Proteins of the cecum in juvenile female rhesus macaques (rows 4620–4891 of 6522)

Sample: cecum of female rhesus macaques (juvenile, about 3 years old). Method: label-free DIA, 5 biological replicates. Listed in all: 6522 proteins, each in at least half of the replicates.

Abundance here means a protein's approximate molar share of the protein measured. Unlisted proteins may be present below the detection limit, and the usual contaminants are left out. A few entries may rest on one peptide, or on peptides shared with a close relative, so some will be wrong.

Tight junction-associated protein 1 domain-containing protein (EGK_14938): 5.2 ppm; TATA-box binding protein associated factor 15 (TAF15): 5.2 ppm; AT-rich interactive domain-containing protein 2 (ARID2): 5.2 ppm; F6QIT0: 5.2 ppm; A0A1D5RED0: 5.2 ppm; EH domain binding protein 1 like 1 (EHBP1L1): 5.2 ppm; Short chain dehydrogenase/reductase family 39U member 1 (SDR39U1): 5.2 ppm; Lipopolysaccharide-binding protein (LBP): 5.2 ppm; Syntaxin-4 (STX4): 5.2 ppm; L-fucose kinase (EGK_12985): 5.2 ppm; A0A1D5R5Y0: 5.2 ppm; Inactive hydroxysteroid dehydrogenase-like protein 1 (HSDL1): 5.2 ppm; Surfeit 2 (SURF2): 5.2 ppm; Anthrax toxin receptor (ANTXR2): 5.2 ppm; Malonyl-CoA decarboxylase, mitochondrial (MLYCD): 5.2 ppm; WD repeat-containing protein 20 isoform 3 (WDR20): 5.2 ppm; Trafficking protein particle complex subunit 9 (TRAPPC9): 5.2 ppm; non-specific serine/threonine protein kinase (RPS6KA4): 5.2 ppm.
A0A1D5QLY0: 5.2 ppm; A0A1D5QWJ8: 5.2 ppm; Porphobilinogen deaminase (HMBS): 5.2 ppm; Uncharacterized protein (EGK_20396): 5.2 ppm; Transcriptional repressor CTCF (CTCF): 5.2 ppm; Monoacylglycerol lipase ABHD6 (ABHD6): 5.2 ppm; Integrator complex subunit 2 (INTS2): 5.2 ppm; H9EV60: 5.2 ppm; Shroom family member 3 (SHROOM3): 5.2 ppm; A0A1D5Q3F5: 5.1 ppm; DEP domain-containing mTOR-interacting protein (DEPTOR): 5.1 ppm; Ig-like domain-containing protein (EGK_02841): 5.1 ppm; Kelch-like ECH-associated protein 1 (KEAP1): 5.1 ppm; ADP-ribosylhydrolase ARH1 (ADPRH): 5.1 ppm; SCY1-like protein 2 (SCYL2): 5.1 ppm; Proline rich mitotic checkpoint control factor (PRCC): 5.1 ppm; Trefoil factor 2 (EGK_13214): 5.1 ppm; Large subunit GTPase 1 homolog (LSG1): 5.1 ppm.
Ubiquitin carboxyl-terminal hydrolase CYLD (CYLD): 5.1 ppm; Reticulon (RTN2): 5.1 ppm; ER lumen protein-retaining receptor (EGK_03043): 5.1 ppm; Nitric oxide associated 1 (NOA1): 5.1 ppm; Translation initiation factor eIF2B subunit beta (EIF2B2): 5.1 ppm; Ataxin-10 (ATXN10): 5.1 ppm; Rho GTPase-activating protein 26 (ARHGAP26): 5.1 ppm; Anaphase-promoting complex subunit 1 (ANAPC1): 5.1 ppm; Peroxisomal targeting signal 1 receptor (PEX5): 5.1 ppm; F-actin monooxygenase (MICAL3): 5.1 ppm; F6SXF3: 5.1 ppm; Diacylglycerol kinase (DGKZ): 5.1 ppm; F7HS27: 5.1 ppm; Cytosolic iron-sulfur assembly component 3 (CIAO3): 5.1 ppm; Scavenger receptor cysteine-rich type 1 protein M130 (CD163): 5.1 ppm; Vacuolar protein sorting-associated protein 16 homolog (VPS16): 5.1 ppm; T-cell surface glycoprotein CD4 (CD4): 5.1 ppm; F6YM68: 5.1 ppm.
Neutral cholesterol ester hydrolase 1 (NCEH1): 5.1 ppm; Complement C5 (C5): 5.1 ppm; A0A1D5QPJ6: 5.1 ppm; leucine--tRNA ligase (LARS2): 5.1 ppm; 4-aminobutyrate aminotransferase (ABAT): 5.1 ppm; A0A1D5RCC9: 5.1 ppm; Proteasome assembly chaperone 1 (PSMG1): 5.1 ppm; Vacuolar protein sorting-associated protein 33B (PRC1): 5.1 ppm; Integrator complex subunit 10 (INTS10): 5.1 ppm; RPTOR independent companion of MTOR complex 2 (RICTOR): 5.1 ppm; Thioredoxin-interacting protein (TXNIP): 5.1 ppm; Actin nucleation-promoting factor WAS (WAS): 5 ppm; Coiled-coil-helix-coiled-coil-helix domain-containing protein 8 (COA4): 5 ppm; A0A1D5Q3B4: 5 ppm; REST corepressor 3 (RCOR3): 5 ppm; F7GKC7: 5 ppm; 28S ribosomal protein S21, mitochondrial (MRPS21): 5 ppm; A0A1D5RIC6: 5 ppm.
Mediator of RNA polymerase II transcription subunit 8 (MED8): 5 ppm; Nuclear FMR1 interacting protein 2 (NUFIP2): 5 ppm; F7DC96: 5 ppm; Chromosome 8 C8orf82 homolog (C8H8orf82): 5 ppm; A0A1D5R7J8: 5 ppm; A0A1D5Q9E7: 5 ppm; Tripartite motif-containing protein 26 (TRIM26): 5 ppm; Transcription factor 7 like 2 (TCF7L2): 5 ppm; Large ribosomal subunit protein mL46 (MRPL46): 5 ppm; Rho guanine nucleotide exchange factor 12 (ARHGEF12): 5 ppm; F6W9R6: 5 ppm; Copper chaperone for superoxide dismutase (CCS): 5 ppm; Ubiquitin conjugating enzyme E2 F (putative) (UBE2F): 5 ppm; DNA polymerase delta subunit 2 (POLD2): 5 ppm; Tuftelin-interacting protein 11 (TFIP11): 5 ppm; Huntingtin (HTT): 5 ppm; Protein phosphatase 1F (PPM1F): 5 ppm; Broad substrate specificity ATP-binding cassette transporter ABCG2 (A9UKW2): 5 ppm.
Complement receptor type 2 (CR2): 5 ppm; ethanolamine kinase (ETNK1): 5 ppm; Ubiquitin carboxyl-terminal hydrolase 19 (USP19): 5 ppm; Endoplasmic reticulum lectin (ERLEC1): 5 ppm; 5-cytosine rRNA methyltransferase NSUN4 (EGK_00715): 5 ppm; F7DGV0: 5 ppm; A0A1D5Q6V5: 5 ppm; Voltage-gated inwardly rectifying potassium channel KCNH2 (KCNH2): 5 ppm; Integrator complex subunit 11 (INTS11): 5 ppm; Cocaine- and amphetamine-regulated transcript protein (CARTPT): 5 ppm; Phosphatidylinositol 4-kinase type 2 (PI4K2A): 5 ppm; A0A1D5RET4: 5 ppm; A0A1D5Q499: 5 ppm; Caspase-9 (CASP9): 5 ppm; U5 small nuclear ribonucleoprotein TSSC4 (TSSC4): 5 ppm; A0A1D5QNS7: 5 ppm; A0A1D5QS44: 5 ppm; Glycerophosphocholine cholinephosphodiesterase ENPP6 (ENPP6): 5 ppm.
F6QTW0: 5 ppm; Stathmin (STMN2): 4.9 ppm; VPS37B subunit of ESCRT-I (VPS37B): 4.9 ppm; 60S ribosomal export protein NMD3 (NMD3): 4.9 ppm; Arylsulfatase B (ARSB): 4.9 ppm; non-specific serine/threonine protein kinase (PAK4): 4.9 ppm; Glucosidase alpha, neutral C (GANC): 4.9 ppm; Decaprenyl diphosphate synthase subunit 2 (PDSS2): 4.9 ppm; Protein deacetylase HDAC6 (HDAC6): 4.9 ppm; LIM and SH3 domain protein 1 (NEBL): 4.9 ppm; A0A1D5Q108: 4.9 ppm; General transcription factor IIH subunit 3 (GTF2H3): 4.9 ppm; APOBEC1 complementation factor (A1CF): 4.9 ppm; Dephospho-CoA kinase domain-containing protein (DCAKD): 4.9 ppm; A0A1D5QCE9: 4.9 ppm; F7F4B3: 4.9 ppm; [histone H3]-lysine(4) N-methyltransferase (SETD1A): 4.9 ppm; F7HM20: 4.9 ppm.
Synaptosomal-associated protein 29 (SNAP29): 4.9 ppm; Sec1 family domain containing 2 (SCFD2): 4.9 ppm; Disintegrin and metalloproteinase domain-containing protein 17 (ADAM17): 4.9 ppm; A0A1D5RIV1: 4.9 ppm; Neudesin (NENF): 4.9 ppm; Spermatogenesis-defective protein 39 homolog (VIPAS39): 4.9 ppm; NAD-capped RNA hydrolase NUDT12 (NUDT12): 4.9 ppm; SAFB-like transcription modulator (SLTM): 4.9 ppm; Junctional adhesion molecule B (JAM2): 4.9 ppm; Snurportin-1 (SNUPN): 4.9 ppm; RNA demethylase ALKBH5 (EGK_08266): 4.9 ppm; Peptidyl-prolyl cis-trans isomerase E (PPIE): 4.9 ppm; Retinoblastoma-binding protein 5 (RBBP5): 4.9 ppm; PAXX non-homologous end joining factor (PAXX): 4.9 ppm; UDP-N-acetylglucosamine--dolichyl-phosphate N-acetylglucosaminephosphotransferase (DPAGT1): 4.9 ppm; Syntaxin-binding protein 5 (STXBP5): 4.9 ppm; Acyloxyacyl hydrolase (AOAH): 4.9 ppm; Proteasome assembly chaperone 2 (EGK_09503): 4.9 ppm.
Zinc finger CCCH domain-containing protein 4 (ZC3H4): 4.9 ppm; F7H3Z3: 4.9 ppm; Parafibromin (CDC73): 4.9 ppm; Dual specificity tyrosine-phosphorylation-regulated kinase 1A (DYRK1A): 4.9 ppm; WD repeat-containing protein 37 (WDR37): 4.9 ppm; G-patch domain and KOW motifs-containing protein (GPKOW): 4.9 ppm; phenylalanine--tRNA ligase (FARS2): 4.9 ppm; WD repeat-containing protein 81 (WDR81): 4.9 ppm; ETS-related transcription factor Elf-3 (ELF3): 4.9 ppm; Deubiquitinating protein VCPIP1 (VCPIP1): 4.8 ppm; Ribokinase (RBKS): 4.8 ppm; 45 kDa calcium-binding protein (EGK_00105): 4.8 ppm; Chromosome 1 C1orf21 homolog (C1H1orf21): 4.8 ppm; F7HP24: 4.8 ppm; Copine-2 (EGK_12814): 4.8 ppm; Engulfment and cell motility 3 (ELMO3): 4.8 ppm; Beta-arrestin-2 (ARRB2): 4.8 ppm; A0A1D5QEA3: 4.8 ppm.
A0A1D5QTZ4: 4.8 ppm; RNA guanine-7 methyltransferase activating subunit (FAM103A1): 4.8 ppm; Trafficking protein particle complex subunit 13 (TRAPPC13): 4.8 ppm; ER membrane protein complex subunit 8 (EMC8): 4.8 ppm; REST corepressor 1 (RCOR1): 4.8 ppm; Dystrobrevin binding protein 1 (DTNBP1): 4.8 ppm; Amyloid beta precursor like protein 2 (APLP2): 4.8 ppm; Polypeptide N-acetylgalactosaminyltransferase (GALNT10): 4.8 ppm; Centrosomal protein 170B (CEP170B): 4.8 ppm; Family with sequence similarity 8 member A1 (FAM8A1): 4.8 ppm; Bifunctional lysine-specific demethylase and histidyl-hydroxylase (RIOX1): 4.8 ppm; A0A1D5Q2U4: 4.8 ppm; Cleavage and polyadenylation specificity factor subunit 4 (CPSF4): 4.8 ppm; Zinc finger RNA-binding protein (EGK_16402): 4.8 ppm; Pyroglutamyl-peptidase I (PGPEP1): 4.8 ppm; Thrombospondin type-1 domain-containing protein 4 (THSD4): 4.8 ppm; Cullin associated and neddylation dissociated 2 (putative) (CAND2): 4.8 ppm; Small G protein signaling modulator 3 (SGSM3): 4.8 ppm.
ATP-dependent DNA/RNA helicase DHX36 (DHX36): 4.8 ppm; Phospholipase A2 group IVC (LOC718510): 4.8 ppm; FUN14 domain-containing protein 2 (A0A1D5QXT5): 4.8 ppm; Guanylate cyclase activator 2B (GUCA2B): 4.8 ppm; F7EX02: 4.8 ppm; Solute carrier family 12 member 9 (EGK_13544): 4.8 ppm; FYVE, RhoGEF and PH domain-containing protein 3 (FGD3): 4.8 ppm; A0A1D5R901: 4.8 ppm; TBC1 domain family member 1 (TBC1D1): 4.8 ppm; Cytoplasmic linker associated protein 1 (CLASP1): 4.8 ppm; A0A1D5QA91: 4.8 ppm; Fibroblast growth factor binding protein 1 (FGFBP1): 4.8 ppm; STEAP3 metalloreductase (STEAP3): 4.8 ppm; Interferon-induced transmembrane protein 3 (F6ZD87): 4.8 ppm; A0A1D5R0M4: 4.8 ppm; Glutaredoxin-2, mitochondrial (GLRX2): 4.8 ppm; SR-related CTD associated factor 4 (SCAF4): 4.8 ppm; tRNA (guanine(26)-N(2))-dimethyltransferase (TRMT1): 4.8 ppm.
Adenylate kinase isoenzyme 6 isoform a (AK6): 4.8 ppm; Ig-like domain-containing protein (A0A1D5RGV2): 4.8 ppm; KIAA1671 (KIAA1671): 4.8 ppm; A0A1D5RFY4: 4.8 ppm; TBC1 domain family member 9B (TBC1D9B): 4.8 ppm; Alpha-1-syntrophin (EGK_02501): 4.8 ppm; Ubiquitin-like modifier-activating enzyme ATG7 (ATG7): 4.7 ppm; Elongator complex protein 6 (EGK_11687): 4.7 ppm; Constitutive coactivator of peroxisome proliferator-activated receptor gamma (FAM120B): 4.7 ppm; Regulator of G protein signaling 10 (RGS10): 4.7 ppm; N-acetylneuraminate lyase (NPL): 4.7 ppm; Aspartoacylase (ASPA): 4.7 ppm; Serine/threonine-protein phosphatase 4 regulatory subunit 2 (PPP4R2): 4.7 ppm; Cystathionine beta-synthase (CBS): 4.7 ppm; DNA primase large subunit (PRIM2): 4.7 ppm; Plexin-B1 (PLXNB1): 4.7 ppm; A0A1D5R1Z9: 4.7 ppm; Dedicator of cytokinesis 9 (DOCK9): 4.7 ppm.
Interferon regulatory factor 2-binding protein 1 (IRF2BP1): 4.7 ppm; A0A1D5Q3M8: 4.7 ppm; mRNA (2'-O-methyladenosine-N(6)-)-methyltransferase (PCIF1): 4.7 ppm; Cell division cycle protein 27 homolog (CDC27): 4.7 ppm; Glycerol-3-phosphate acyltransferase 1, mitochondrial (GPAM): 4.7 ppm; Pre-mRNA-processing factor 17 (CDC40): 4.7 ppm; Retinoic acid induced 14 (RAI14): 4.7 ppm; L-Fucosyltransferase (LOC722582): 4.7 ppm; Uncharacterized protein (EGK_11649): 4.7 ppm; Bestrophin (EGK_00686): 4.7 ppm; EH domain binding protein 1 (EHBP1): 4.7 ppm; Leucine-rich repeat and calponin homology domain-containing protein 4 (LRCH4): 4.7 ppm; Haloacid dehalogenase-like hydrolase domain-containing protein 3 (HDHD3): 4.7 ppm; Endoplasmic reticulum-Golgi intermediate compartment protein (EGK_02462): 4.7 ppm; Caudal type homeobox 2 (CDX2): 4.7 ppm; Bromodomain containing 4 (BRD4): 4.7 ppm; N-alpha-acetyltransferase 16, NatA auxiliary subunit (NAA16): 4.7 ppm; CCR4-NOT transcription complex subunit 11 (CNOT11): 4.7 ppm.
A0A1D5QCF9: 4.7 ppm; Splicing factor 3B subunit 4 (SF3B4): 4.7 ppm; VPS37C subunit of ESCRT-I (VPS37C): 4.7 ppm; A0A1D5QDD6: 4.7 ppm; High affinity cationic amino acid transporter 1 (SLC7A1): 4.7 ppm; Receptor tyrosine kinase like orphan receptor 2 (ROR2): 4.7 ppm; N-alpha-acetyltransferase 30 (NAA30): 4.7 ppm; Dipeptidase (DPEP1): 4.7 ppm; Polypyrimidine tract-binding protein 1 (PTBP1): 4.7 ppm; Metaxin (MTX3): 4.7 ppm; HD domain containing 2 (HDDC2): 4.7 ppm; Transcription initiation factor TFIID subunit 5 (EGK_20030): 4.7 ppm; F7EXV9: 4.7 ppm; Leucine rich alpha-2-glycoprotein 1 (LRG1): 4.7 ppm; Ubiquitin-like modifier-activating enzyme 7 (EGK_11625): 4.7 ppm; NADH dehydrogenase [ubiquinone] 1 alpha subcomplex subunit 1 (NDUFA1): 4.7 ppm; A0A1D5Q693: 4.7 ppm; Inhibitor of nuclear factor kappa-B kinase-interacting protein (EGK_04088): 4.7 ppm.
Deoxycytidine kinase (DCK): 4.7 ppm; Replication factor C subunit 3 (RFC3): 4.7 ppm; Dehydrogenase/reductase 9 (DHRS9): 4.7 ppm; tRNA-t(6)A37 methylthiotransferase (CDKAL1): 4.7 ppm; Mediator of RNA polymerase II transcription subunit 15 (MED15): 4.7 ppm; GDP-D-glucose phosphorylase 1 (GDPGP1): 4.6 ppm; Deoxyribonuclease TATDN1 (TATDN1): 4.6 ppm; Formin like 1 (FMNL1): 4.6 ppm; Spermatosis associated serine rich 2 (SPATS2): 4.6 ppm; Zinc finger protein 638 (ZNF638): 4.6 ppm; Nucleolar protein 3 (NOL3): 4.6 ppm; Rho guanine nucleotide exchange factor 10 (ARHGEF10): 4.6 ppm; Xaa-Pro aminopeptidase 3 (EGK_03076): 4.6 ppm; RANBP2-type and C3HC4-type zinc finger containing 1 (RBCK1): 4.6 ppm; A0A1D5Q8X5: 4.6 ppm; Apolipoprotein M (APOM): 4.6 ppm; A0A1D5QTU2: 4.6 ppm; Pachytene checkpoint protein 2 homolog (TRIP13): 4.6 ppm.
Acyltransferase (MOGAT2): 4.6 ppm; ATPase WRNIP1 (WRNIP1): 4.6 ppm.